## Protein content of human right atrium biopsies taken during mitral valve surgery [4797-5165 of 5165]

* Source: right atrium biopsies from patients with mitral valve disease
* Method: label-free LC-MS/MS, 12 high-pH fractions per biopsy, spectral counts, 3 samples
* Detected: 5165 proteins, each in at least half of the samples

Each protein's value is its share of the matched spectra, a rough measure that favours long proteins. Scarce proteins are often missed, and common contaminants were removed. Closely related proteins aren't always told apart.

Symbol,Protein name,Amount (ppm)
PHLDB2,Pleckstrin homology-like domain family B member 2,9.4
NCBP1,Nuclear cap-binding protein subunit 1,9.4
IKBIP,Inhibitor of nuclear factor kappa-B kinase-interacting protein,9.4
CEP104,Centrosomal protein of 104 kDa,9.4
TAOK2,Serine/threonine-protein kinase TAO2,9.4
P0DOX4,Immunoglobulin epsilon heavy chain,9.4
PLPP7,Inactive phospholipid phosphatase 7,9.4
CD38,ADP-ribosyl cyclase/cyclic ADP-ribose hydrolase 1,9.4
STARD13,StAR-related lipid transfer protein 13,9.4
VSTM2L,V-set and transmembrane domain-containing protein 2-like protein,9.4
ARAF,Serine/threonine-protein kinase A-Raf,9.4
RIOK3,Serine/threonine-protein kinase RIO3,9.4
PDPK1,3-phosphoinositide-dependent protein kinase 1,9.4
ASH2L,Set1/Ash2 histone methyltransferase complex subunit ASH2,9.4
GTPBP3,"5-taurinomethyluridine-[tRNA] synthase subunit GTPB3, mitochondrial",9.4
MAST2,Microtubule-associated serine/threonine-protein kinase 2,9.4
CRTC1,CREB-regulated transcription coactivator 1,9.4
ELP2,Elongator complex protein 2,9.4
MARCHF6,E3 ubiquitin-protein ligase MARCHF6,9.4
CAPRIN2,Caprin-2,9.3
NEDD4,E3 ubiquitin-protein ligase NEDD4,9.3
CAMK2A,Calcium/calmodulin-dependent protein kinase type II subunit alpha,9.3
MGST1,Microsomal glutathione S-transferase 1,9.3
BPTF,Nucleosome-remodeling factor subunit BPTF,9.3
MIF4GD,MIF4G domain-containing protein,9.3
ARF5,ADP-ribosylation factor 5,9.3
ATXN3,Ataxin-3,9.3
WIPF1,WAS/WASL-interacting protein family member 1,9.3
BTN3A3,Butyrophilin subfamily 3 member A3,9.3
CPE,Carboxypeptidase E,9.3
RMND5A,E3 ubiquitin-protein transferase RMND5A,9.3
FBXO45,F-box/SPRY domain-containing protein 1,9.3
GPAT4,Glycerol-3-phosphate acyltransferase 4,9.3
LRRC17,Leucine-rich repeat-containing protein 17,9.3
ENOX2,Ecto-NOX disulfide-thiol exchanger 2,9.3
C6orf136,Uncharacterized protein C6orf136,9.3
ARK2N,Protein ARK2N,9.3
AKAP6,A-kinase anchor protein 6,9.3
EPB42,Protein 4.2,9.3
DPH5,Diphthine methyl ester synthase,9.3
EGFR,Epidermal growth factor receptor,9.3
STX5,Syntaxin-5,9.3
RANBP10,Ran-binding protein 10,9.3
STK38,Serine/threonine-protein kinase 38,9.3
C18orf32,UPF0729 protein C18orf32,9.3
FGGY,FGGY carbohydrate kinase domain-containing protein,9.2
EDC3,Enhancer of mRNA-decapping protein 3,9.2
PIK3R4,Phosphoinositide 3-kinase regulatory subunit 4,9.2
RPAP3,RNA polymerase II-associated protein 3,9.2
INPP4A,Inositol polyphosphate-4-phosphatase type I A,9.2
RRP12,RRP12-like protein,9.2
RMDN2,Regulator of microtubule dynamics protein 2,9.2
TMEM70,"Transmembrane protein 70, mitochondrial",9.2
SLC25A25,Mitochondrial adenyl nucleotide antiporter SLC25A25,9.2
FAM169A,Soluble lamin-associated protein of 75 kDa,9.2
COMMD7,COMM domain-containing protein 7,9.2
ATP11A,Phospholipid-transporting ATPase IH,9.2
CENPF,Centromere protein F,9.2
IFNGR1,Interferon gamma receptor 1,9.2
DPM1,Dolichol-phosphate mannosyltransferase subunit 1,9.2
DDX39A,ATP-dependent RNA helicase DDX39A,9.2
WASHC5,WASH complex subunit 5,9.2
CWF19L1,CWF19-like protein 1,9.2
DDO,D-aspartate oxidase,9.2
ASAP1,"Arf-GAP with SH3 domain, ANK repeat and PH domain-containing protein 1",9.2
GIPC3,PDZ domain-containing protein GIPC3,9.2
CHM,Rab proteins geranylgeranyltransferase component A 1,9.2
MTSS2,Protein MTSS 2,9.2
CREG1,Protein CREG1,9.2
PAK4,Serine/threonine-protein kinase PAK 4,9.2
YTHDF2,YTH domain-containing family protein 2,9.2
PTPRA,Receptor-type tyrosine-protein phosphatase alpha,9.2
CDC42BPA,Serine/threonine-protein kinase MRCK alpha,9.2
NT5C2,Cytosolic purine 5'-nucleotidase,9.2
RTL8C,Retrotransposon Gag-like protein 8C,9.2
NAALAD2,N-acetylated-alpha-linked acidic dipeptidase 2,9.2
RWDD4,RWD domain-containing protein 4,9.2
ASCC1,Activating signal cointegrator 1 complex subunit 1,9.2
EPPK1,Epiplakin,7.5
UBR7,Putative E3 ubiquitin-protein ligase UBR7,7.5
LETM2,"LETM1 domain-containing protein LETM2, mitochondrial",7.5
UPF3B,Regulator of nonsense transcripts 3B,7.5
PGM2L1,"Glucose 1,6-bisphosphate synthase",7.5
P0DOX6,Immunoglobulin mu heavy chain,7.5
UBA7,Ubiquitin-like modifier-activating enzyme 7,7.5
CTTNBP2NL,CTTNBP2 N-terminal-like protein,7.5
MTMR10,Myotubularin-related protein 10,7.5
ADGRL2,Adhesion G protein-coupled receptor L2,7.5
TMEM9,Proton-transporting V-type ATPase complex assembly regulator TMEM9,7.5
LRCH3,DISP complex protein LRCH3,7.5
HOOK2,Protein Hook homolog 2,7.5
PITPNM2,Membrane-associated phosphatidylinositol transfer protein 2,7.5
NHP2,H/ACA ribonucleoprotein complex subunit 2,7.5
ZNF518B,Zinc finger protein 518B,7.5
TRADD,Tumor necrosis factor receptor type 1-associated DEATH domain protein,7.5
INA,Alpha-internexin,7.5
PDCL,Phosducin-like protein,7.5
HACL1,2-hydroxyacyl-CoA lyase 1,7.4
LRP2,Low-density lipoprotein receptor-related protein 2,7.4
PPP3CC,Serine/threonine-protein phosphatase 2B catalytic subunit gamma isoform,7.4
PROC,Vitamin K-dependent protein C,7.4
USPL1,SUMO-specific isopeptidase USPL1,7.4
SLC4A7,Sodium bicarbonate cotransporter 3,7.4
TCF4,Transcription factor 4,7.4
TRUB2,"Pseudouridylate synthase TRUB2, mitochondrial",7.4
WRN,Bifunctional 3'-5' exonuclease/ATP-dependent helicase WRN,7.4
HSPA14,Heat shock 70 kDa protein 14,7.4
SCLT1,Sodium channel and clathrin linker 1,7.4
BDP1,Transcription factor TFIIIB component B'' homolog,7.4
SP1,Transcription factor Sp1,7.4
COQ8B,"Atypical kinase COQ8B, mitochondrial",7.4
KIF1B,Kinesin-like protein KIF1B,7.4
MX2,Interferon-induced GTP-binding protein Mx2,7.4
MARK1,Serine/threonine-protein kinase MARK1,7.4
COX14,Cytochrome c oxidase assembly protein COX14,7.4
ELOA,Elongin-A,7.4
ABCC9,ATP-binding cassette sub-family C member 9,7.4
DOCK8,Dedicator of cytokinesis protein 8,7.4
BAZ2B,Bromodomain adjacent to zinc finger domain protein 2B,7.4
HMMR,Hyaluronan mediated motility receptor,7.4
ZDHHC5,Palmitoyltransferase ZDHHC5,7.3
TRUB1,Pseudouridylate synthase TRUB1,7.3
DNAJC2,DnaJ homolog subfamily C member 2,7.3
RRP1B,Ribosomal RNA processing protein 1 homolog B,7.3
KIF15,Kinesin-like protein KIF15,7.3
TRIM21,E3 ubiquitin-protein ligase TRIM21,7.3
GGACT,Gamma-glutamylaminecyclotransferase,7.3
NRCAM,Neuronal cell adhesion molecule,7.3
HOMER3,Homer protein homolog 3,7.3
FBXO3,F-box only protein 3,7.3
UBE2D4,Ubiquitin-conjugating enzyme E2 D4,7.3
TAP2,Antigen peptide transporter 2,7.3
SPAST,Spastin,7.3
FRMPD2B,Putative protein FRMPD2-like,7.3
MCM4,DNA replication licensing factor MCM4,7.3
GSDMD,Gasdermin-D,7.3
THBS2,Thrombospondin-2,7.3
ARID1A,AT-rich interactive domain-containing protein 1A,7.3
SETMAR,Histone-lysine N-methyltransferase SETMAR,7.3
NPPB,Natriuretic peptides B,7.3
ITGA2,Integrin alpha-2,7.3
UNC119B,Protein unc-119 homolog B,7.3
REPS2,RalBP1-associated Eps domain-containing protein 2,7.3
DTX3,Probable E3 ubiquitin-protein ligase DTX3,7.2
PUM3,Pumilio homolog 3,7.2
KDM1A,Lysine-specific histone demethylase 1A,7.2
MYO1F,Unconventional myosin-If,7.2
FTSJ3,pre-rRNA 2'-O-ribose RNA methyltransferase FTSJ3,7.2
ATP6AP1,V-type proton ATPase subunit S1,7.2
PFKFB3,"6-phosphofructo-2-kinase/fructose-2,6-bisphosphatase 3",7.2
CFAP184,Cilia- and flagella-associated protein 184,7.2
SMAD3,Mothers against decapentaplegic homolog 3,7.2
EIF4EBP3,Eukaryotic translation initiation factor 4E-binding protein 3,7.2
DNAJC6,Auxilin,7.2
CDC123,Translation initiation factor eIF2 assembly protein,7.2
KIAA0319L,Dyslexia-associated protein KIAA0319-like protein,7.2
IGHV3-64D,Immunoglobulin heavy variable 3-64D,7.2
ARHGEF10,Rho guanine nucleotide exchange factor 10,7.2
HEATR5A,HEAT repeat-containing protein 5A,7.2
KCTD21,BTB/POZ domain-containing protein KCTD21,7.2
WDR59,GATOR2 complex protein WDR59,7.2
CELSR2,Cadherin EGF LAG seven-pass G-type receptor 2,7.2
CRBN,Protein cereblon,7.2
OGFOD3,2-oxoglutarate and iron-dependent oxygenase domain-containing protein 3,7.2
METTL15,12S rRNA N(4)-cytidine methyltransferase METTL15,7.2
SMAP2,Stromal membrane-associated protein 2,7.2
PLXDC2,Plexin domain-containing protein 2,7.2
PLCG2,"1-phosphatidylinositol 4,5-bisphosphate phosphodiesterase gamma-2",7.2
RPRD2,Regulation of nuclear pre-mRNA domain-containing protein 2,7.2
DSTYK,Dual serine/threonine and tyrosine protein kinase,7.2
NELFA,Negative elongation factor A,7.2
RSRC2,Arginine/serine-rich coiled-coil protein 2,7.2
RASSF3,Ras association domain-containing protein 3,7.2
MAN2B1,Lysosomal alpha-mannosidase,7.2
ZFTRAF1,Zinc finger TRAF-type-containing protein 1,7.2
VGF,Neurosecretory protein VGF,7.2
SSR3,Translocon-associated protein subunit gamma,7.2
DLG3,Disks large homolog 3,7.2
AZU1,Azurocidin,7.2
RASAL2,Ras GTPase-activating protein nGAP,7.2
TAB2,TGF-beta-activated kinase 1 and MAP3K7-binding protein 2,7.2
MEF2D,Myocyte-specific enhancer factor 2D,7.2
OGFR,Opioid growth factor receptor,7.2
ROR2,Tyrosine-protein kinase transmembrane receptor ROR2,7.2
UBE2G2,Ubiquitin-conjugating enzyme E2 G2,7.2
MALT1,Mucosa-associated lymphoid tissue lymphoma translocation protein 1,7.2
RABAC1,Prenylated Rab acceptor protein 1,7.2
ADM,Pro-adrenomedullin,7.2
STX2,Syntaxin-2,7.2
DDX41,Probable ATP-dependent RNA helicase DDX41,7.2
NRAS,GTPase NRas,7.2
PROCR,Endothelial protein C receptor,7.2
PIKFYVE,1-phosphatidylinositol 3-phosphate 5-kinase,7.2
PJA2,E3 ubiquitin-protein ligase Praja-2,7.2
ACOT8,Acyl-coenzyme A thioesterase 8,7.2
CREBBP,CREB-binding protein,7.2
CCDC186,Coiled-coil domain-containing protein 186,7.2
PDS5A,Sister chromatid cohesion protein PDS5 homolog A,7.2
POLG,DNA polymerase subunit gamma-1,7.2
NUDT1,Oxidized purine nucleoside triphosphate hydrolase,7.2
DNAL1,Dynein axonemal light chain 1,7.2
PSD3,PH and SEC7 domain-containing protein 3,7.2
GFOD1,Glucose-fructose oxidoreductase domain-containing protein 1,7.2
CTSC,Dipeptidyl peptidase 1,7.2
RNF170,E3 ubiquitin-protein ligase RNF170,7.2
GCC1,GRIP and coiled-coil domain-containing protein 1,7.2
PARD3B,Partitioning defective 3 homolog B,7.2
CCDC167,Coiled-coil domain-containing protein 167,7.2
RAB3IL1,Guanine nucleotide exchange factor for Rab-3A,7.2
AMFR,E3 ubiquitin-protein ligase AMFR,7.2
NOP58,Nucleolar protein 58,7.2
PBLD,Phenazine biosynthesis-like domain-containing protein,7.2
SMC1B,Structural maintenance of chromosomes protein 1B,7.2
RNASE1,Ribonuclease pancreatic,7.2
ZNF407,Zinc finger protein 407,7.2
CDAN1,Codanin-1,7.2
DNAJC5,DnaJ homolog subfamily C member 5,7.2
ANKZF1,tRNA endonuclease ANKZF1,7.2
ACVR1,Activin receptor type-1,7.2
CTR9,RNA polymerase-associated protein CTR9 homolog,7.2
PPP1R18,Phostensin,7.2
PIAS2,E3 SUMO-protein ligase PIAS2,7.2
ITGA9,Integrin alpha-9,7.1
BRD3,Bromodomain-containing protein 3,7.1
HSPA13,Heat shock 70 kDa protein 13,7.1
RBM42,RNA-binding protein 42,7.1
PTPN21,Tyrosine-protein phosphatase non-receptor type 21,7.1
AHDC1,Transcription factor Gibbin,7.1
DPH2,2-(3-amino-3-carboxypropyl)histidine synthase subunit 2,7.1
CRELD2,Protein disulfide isomerase CRELD2,7.1
MAEA,E3 ubiquitin-protein transferase MAEA,7.1
ELOA2,Elongin-A2,7.1
NLRP4,"NACHT, LRR and PYD domains-containing protein 4",7.1
IGDCC4,Immunoglobulin superfamily DCC subclass member 4,7.1
LIFR,Leukemia inhibitory factor receptor,7.1
NUP37,Nucleoporin Nup37,7.1
DUSP22,Dual specificity protein phosphatase 22,7.1
INTS13,Integrator complex subunit 13,7.1
TRIM33,E3 ubiquitin-protein ligase TRIM33,7.1
DBR1,Lariat debranching enzyme,7.1
ITM2B,Integral membrane protein 2B,7.1
RNF17,RING finger protein 17,7.1
CPS1,"Carbamoyl-phosphate synthase [ammonia], mitochondrial",7.1
PPP4R3A,Serine/threonine-protein phosphatase 4 regulatory subunit 3A,7.1
CUBN,Cubilin,7.1
NME6,Nucleoside diphosphate kinase 6,7.1
AP3M2,AP-3 complex subunit mu-2,7.1
RTN1,Reticulon-1,7.1
MBD3,Methyl-CpG-binding domain protein 3,7.1
B4GAT1,"Beta-1,4-glucuronyltransferase 1",7.1
PRORP,Mitochondrial ribonuclease P catalytic subunit,7.1
WDR7,WD repeat-containing protein 7,7.1
PLXNA1,Plexin-A1,7.1
NECAP2,Adaptin ear-binding coat-associated protein 2,7.1
BCAS3,BCAS3 microtubule associated cell migration factor,7.1
IFIT2,Interferon-induced protein with tetratricopeptide repeats 2,7.1
PPP4C,Serine/threonine-protein phosphatase 4 catalytic subunit,7.1
GABPA,GA-binding protein alpha chain,7.1
MTG1,Mitochondrial ribosome-associated GTPase 1,7.1
C3orf33,Protein C3orf33,7.1
WDSUB1,"WD repeat, SAM and U-box domain-containing protein 1",7.1
PRMT7,Protein arginine N-methyltransferase 7,7
HIF1AN,Hypoxia-inducible factor 1-alpha inhibitor,7
NFXL1,NF-X1-type zinc finger protein NFXL1,7
LYAR,Cell growth-regulating nucleolar protein,7
RBM7,RNA-binding protein 7,7
DNAJC21,DnaJ homolog subfamily C member 21,7
MAPK8,Mitogen-activated protein kinase 8,7
ATG5,Autophagy protein 5,7
C9orf78,Splicing factor C9orf78,7
BUD31,Protein BUD31 homolog,7
ALAS1,"5-aminolevulinate synthase, non-specific, mitochondrial",7
OSBPL6,Oxysterol-binding protein-related protein 6,7
RRM1,Ribonucleoside-diphosphate reductase large subunit,7
BORCS7,BLOC-1-related complex subunit 7,7
MCM3,DNA replication licensing factor MCM3,7
UPF2,Regulator of nonsense transcripts 2,7
ERAL1,"GTPase Era, mitochondrial",7
COPS7B,COP9 signalosome complex subunit 7b,7
ZNF121,Zinc finger protein 121,7
STAT4,Signal transducer and activator of transcription 4,7
KDM5D,Lysine-specific demethylase 5D,7
WDR20,WD repeat-containing protein 20,7
GRWD1,Glutamate-rich WD repeat-containing protein 1,7
FAM20B,Glycosaminoglycan xylosylkinase,7
PYCR3,Pyrroline-5-carboxylate reductase 3,7
DNAJC16,DnaJ homolog subfamily C member 16,7
EXOSC10,Exosome complex component 10,7
GCHFR,GTP cyclohydrolase 1 feedback regulatory protein,7
CLC,Galectin-10,7
CTNNAL1,Alpha-catulin,7
BSDC1,BSD domain-containing protein 1,7
NFYB,Nuclear transcription factor Y subunit beta,7
CD58,Lymphocyte function-associated antigen 3,7
HBQ1,Hemoglobin subunit theta-1,7
PRKD1,Serine/threonine-protein kinase D1,7
NCBP2,Nuclear cap-binding protein subunit 2,7
SPTLC2,Serine palmitoyltransferase 2,7
CA8,Carbonic anhydrase-related protein,7
SACS,Sacsin,7
RPRD1A,Regulation of nuclear pre-mRNA domain-containing protein 1A,7
TAF4,Transcription initiation factor TFIID subunit 4,7
SMG5,Nonsense-mediated mRNA decay factor SMG5,7
OLFML2A,Olfactomedin-like protein 2A,7
PET117,"Protein PET117 homolog, mitochondrial",7
FAM8A1,Protein FAM8A1,7
C2CD2L,Phospholipid transfer protein C2CD2L,7
FNDC3B,Fibronectin type III domain-containing protein 3B,7
ZEB2,Zinc finger E-box-binding homeobox 2,7
MBP,Myelin basic protein,7
MYH3,Myosin-3,7
KLHL22,Kelch-like protein 22,7
MYH15,Myosin-15,7
GBA1,Lysosomal acid glucosylceramidase,7
UBR2,E3 ubiquitin-protein ligase UBR2,7
PCK2,"Phosphoenolpyruvate carboxykinase [GTP], mitochondrial",7
ELANE,Neutrophil elastase,7
MRM2,"rRNA methyltransferase 2, mitochondrial",7
CYB5R2,NADH-cytochrome b5 reductase 2,7
RIPK1,Receptor-interacting serine/threonine-protein kinase 1,7
GTF3C1,General transcription factor 3C polypeptide 1,7
DUSP19,Dual specificity protein phosphatase 19,7
ANTXR2,Anthrax toxin receptor 2,7
POLR3B,DNA-directed RNA polymerase III subunit RPC2,7
IL33,Interleukin-33,7
CASP3,Caspase-3,7
EXOSC3,Exosome complex component RRP40,7
P3H1,Prolyl 3-hydroxylase 1,7
WDR45B,WD repeat domain phosphoinositide-interacting protein 3,7
DNAAF5,Dynein axonemal assembly factor 5,7
CEP41,Centrosomal protein of 41 kDa,7
RBM27,RNA-binding protein 27,7
PLPP3,Phospholipid phosphatase 3,7
CPTP,Ceramide-1-phosphate transfer protein,7
TJAP1,Tight junction-associated protein 1,7
HIKESHI,Protein Hikeshi,7
XPOT,Exportin-T,7
PATL1,Protein PAT1 homolog 1,7
KIF26B,Kinesin-like protein KIF26B,7
B4GALT3,"Beta-1,4-galactosyltransferase 3",7
EBP,"3-beta-hydroxysteroid-Delta(8),Delta(7)-isomerase",7
PTPN6,Tyrosine-protein phosphatase non-receptor type 6,7
TMED1,Transmembrane emp24 domain-containing protein 1,7
FOXO1,Forkhead box protein O1,7
DNAH14,Dynein axonemal heavy chain 14,7
FCER1G,High affinity immunoglobulin epsilon receptor subunit gamma,7
UBE2Q1,Ubiquitin-conjugating enzyme E2 Q1,7
RPS6KB1,Ribosomal protein S6 kinase beta-1,7
PACS2,Phosphofurin acidic cluster sorting protein 2,7
MBOAT7,Membrane-bound acylglycerophosphatidylinositol O-acyltransferase MBOAT7,7
SBF2,Myotubularin-related protein 13,7
MCU,"Calcium uniporter protein, mitochondrial",7
FBXO22,F-box only protein 22,7
SPEF2,Sperm flagellar protein 2,7
MTERF3,"Transcription termination factor 3, mitochondrial",7
DPCD,Protein DPCD,7
KATNAL1,Katanin p60 ATPase-containing subunit A-like 1,7
ADNP,Activity-dependent neuroprotector homeobox protein,7
VEZT,Vezatin,7
STK3,Serine/threonine-protein kinase 3,7
NUDT15,Nucleotide triphosphate diphosphatase NUDT15,7
PTCD2,"Pentatricopeptide repeat-containing protein 2, mitochondrial",7
FRMD4A,FERM domain-containing protein 4A,7
TXNDC15,Thioredoxin domain-containing protein 15,7
CCNY,Cyclin-Y,7
KIF13B,Kinesin-like protein KIF13B,7
VKORC1L1,Vitamin K epoxide reductase complex subunit 1-like protein 1,7
PPFIA3,Liprin-alpha-3,7
R3HCC1,R3H and coiled-coil domain-containing protein 1,7